Title: Gallus gallus MARCKS, Myristoylated alanine-rich C-kinase substrate

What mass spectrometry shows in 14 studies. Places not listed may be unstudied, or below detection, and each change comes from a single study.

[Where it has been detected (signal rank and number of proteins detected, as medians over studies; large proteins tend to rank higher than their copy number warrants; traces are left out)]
* brain	rank 43 of 6300 (1 study)
* skeletal muscle	rank 18 of 1000 (1 study)
* embryonic fibroblasts	rank 98 of 2300 (1 study)
* midbrain	rank 220 of 5800 (1 study)
* chondrogenic micromass culture	rank 400 of 5900 (1 study)
* bursa of Fabricius (Gallus gallus with Reticuloendotheliosis virus)	rank 920 of 5600 (1 study)
* DF-1 cells	rank 680 of 2800 (1 study)
* DF-1 cells (Gallus gallus with Infectious bursal disease virus)	rank 860 of 2900 (1 study)
* liver	rank 1000 of 3300 (2 studies, 150 to 1900)
* breast muscle	rank 740 of 1300 (1 study)
* DT40 cells	rank 1700 of 5100 (2 studies, 1200 to 2100)

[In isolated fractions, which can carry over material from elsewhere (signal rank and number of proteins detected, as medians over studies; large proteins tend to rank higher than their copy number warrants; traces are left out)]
* pectoralis major muscle, sarcoplasmic reticulum	rank 380 of 1700 (1 study)

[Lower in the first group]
* chondrogenic micromass cultures from chicken embryonic limb bud chondroprogenitor cells | day 15 vs day 1 of chondrogenic culture | 7.2-fold (n=3)
* chondrogenic micromass cultures from chicken embryonic limb bud chondroprogenitor cells | day 6 vs day 1 of chondrogenic culture | 3.4-fold (n=3)

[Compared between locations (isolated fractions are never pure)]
* Gallus gallus embryo cells | migrasomes (collagen) vs cell body | 3.3-fold higher (n=3)

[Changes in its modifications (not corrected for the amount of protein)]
* S132 phosphorylation (A0A1D5PDE6): chicken embryos (blastoderm) | diapause (cold storage at 16 °C for about a week) vs fresh | 3.4-fold higher (n=3)
* S132 phosphorylation (A0A1D5PDE6): chicken embryos (blastoderm) | 4 h incubation at 37.8 °C vs diapause | 6.9-fold lower (n=3)
* S26 phosphorylation (A0A1D5PDE6): chicken embryos (blastoderm) | cold storage at 16 °C for 1 day vs fresh | 1.6-fold lower (n=3)
* S26 phosphorylation (A0A1D5PDE6): chicken embryos (blastoderm) | diapause (cold storage at 16 °C for about a week) vs fresh | 1.4-fold lower (n=3)
* T115 phosphorylation (A0A1D5PDE6): chicken embryos (blastoderm) | 4 h incubation at 37.8 °C vs diapause | 1.3-fold lower (n=3)
* T244 phosphorylation (A0A1D5PDE6): chicken embryos (blastoderm) | 4 h incubation at 37.8 °C vs diapause | 1.6-fold lower (n=3)